Host proteins co-purifying with HA-tagged SARS-CoV ORF3a in human A549 lung cells

Human A549 lung adenocarcinoma cells were transduced with a lentivirus expressing the SARS-CoV accessory protein ORF3a fused to an HA tag. ORF3a was pulled down with anti-HA beads and compared with pull-downs of unrelated HA-tagged control proteins. ORF3a is a multi-pass membrane protein that forms ion channels and traffics through the plasma membrane and endosomes.

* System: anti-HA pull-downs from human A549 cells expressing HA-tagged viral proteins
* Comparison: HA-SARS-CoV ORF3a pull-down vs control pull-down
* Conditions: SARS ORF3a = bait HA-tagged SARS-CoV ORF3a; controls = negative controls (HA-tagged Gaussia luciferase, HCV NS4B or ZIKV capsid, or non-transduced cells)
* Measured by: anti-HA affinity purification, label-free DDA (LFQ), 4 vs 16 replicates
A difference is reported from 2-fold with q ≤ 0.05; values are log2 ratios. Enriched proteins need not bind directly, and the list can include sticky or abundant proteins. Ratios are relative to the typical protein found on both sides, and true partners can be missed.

Of 2112 proteins compared, 36 were enriched.

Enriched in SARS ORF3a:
* 3a (ORF3a protein) from Severe acute respiratory syndrome coronavirus — +10.0
* CLCC1 (Chloride channel CLIC-like protein 1) — +6.2
* B4GALT5 (Beta-1,4-galactosyltransferase 5) — +4.4
* CLU (Clusterin) — +4.2
* TSKU (Tsukushi) — +3.5
* SLC7A5 (Large neutral amino acids transporter small subunit 1) — +3.5
* RAB11B (Ras-related protein Rab-11B) — +3.3
* MYOF (Myoferlin) — +3.2
* RPS27A/UBB/UBC (Ubiquitin-ribosomal protein eS31 fusion protein) — +2.8
* AMIGO2 (Amphoterin-induced protein 2) — +2.6
* ANXA1 (Annexin A1) — +2.5
* TBL2 (Transducin beta-like protein 2) — +2.4
* NUMB (Protein numb homolog) — +2.4
* CA12 (Carbonic anhydrase 12) — +2.3
* ABCC2 (ATP-binding cassette sub-family C member 2) — +2.2
* SNTB2 (Beta-2-syntrophin) — +1.9
* RAB5C (Ras-related protein Rab-5C) — +1.9
* SLC3A2 (Amino acid transporter heavy chain SLC3A2) — +1.8
* RAB10 (Ras-related protein Rab-10) — +1.5
* SOAT1 (Sterol O-acyltransferase 1) — +1.5
* ACSL3 (Fatty acid CoA ligase Acsl3) — +1.1

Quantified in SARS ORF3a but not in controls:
* SCAMP1 (Secretory carrier-associated membrane protein 1) — 4/4 replicates
* VAMP3 (Vesicle-associated membrane protein 3) — 4/4 replicates
* ITM2C (Integral membrane protein 2C) — 4/4 replicates
* SAYSD1 (SAYSvFN domain-containing protein 1) — 4/4 replicates
* SCAMP2 (Secretory carrier-associated membrane protein 2) — 4/4 replicates
* SGCE (Epsilon-sarcoglycan) — 4/4 replicates
* LNPEP (Leucyl-cystinyl aminopeptidase) — 4/4 replicates
* EEA1 (Early endosome antigen 1) — 4/4 replicates
* MT-ND5 (NADH-ubiquinone oxidoreductase chain 5) — 4/4 replicates
* GOLGA5 (Golgin subfamily A member 5) — 4/4 replicates
* ATP1B3 (Sodium/potassium-transporting ATPase subunit beta-3) — 4/4 replicates
* ECE1 (Endothelin-converting enzyme 1) — 4/4 replicates
* SLC6A6 (Sodium- and chloride-dependent taurine transporter) — 4/4 replicates
* ATP7A (Copper-transporting ATPase 1) — 4/4 replicates
* LRBA (Lipopolysaccharide-responsive and beige-like anchor protein) — 4/4 replicates

Several of the strongest partners, including CLCC1, clusterin, tsukushi, myoferlin and AMIGO2, are the same as those seen for the SARS-CoV-2 version of ORF3a. Endosomal trafficking proteins such as RAB5C, RAB11B, RAB10, EEA1 and VAMP3 are also enriched, consistent with the protein's endosomal location. Some membrane hits also co-purify with other transmembrane viral proteins and may not be specific.